== CAR 13:1 ==

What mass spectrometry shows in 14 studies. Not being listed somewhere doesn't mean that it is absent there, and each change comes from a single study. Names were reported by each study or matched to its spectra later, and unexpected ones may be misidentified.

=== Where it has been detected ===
liver (Mus musculus)	2 studies
jejunum lumen (Homo sapiens)	1 study
blood plasma (Homo sapiens)	1 study
liver (Macaca fascicularis)	1 study
hepatic portal vein serum (Macaca fascicularis)	1 study
epididymal adipose tissue (Mus musculus)	1 study
cerebral cortex (Mus musculus)	1 study
skeletal muscle (Mus musculus)	1 study
small intestine contents (Mus musculus)	1 study
blood plasma (Mus musculus)	1 study
lung (Mus musculus)	1 study
blood serum (Mus musculus)	1 study
brain (Mus musculus)	1 study
blood serum (Rattus norvegicus)	1 study
liver (Rattus norvegicus)	1 study
blood plasma (Rattus norvegicus)	1 study

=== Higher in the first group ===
aged (112 weeks) vs young (8 weeks), in cerebral cortex of male C57BL/6J mice: 1.6-fold (n=5)
aged (112 weeks) vs young (8 weeks), in liver of male C57BL/6J mice: 1.6-fold (n=5)
Alport syndrome vs diabetic kidney disease, in urine of adult human donors: 1.5-fold (n=15)

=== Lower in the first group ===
high-fat diet vs normal diet, in serum of 6-week-old female CB-17 SCID mice: 2.4-fold (n=5)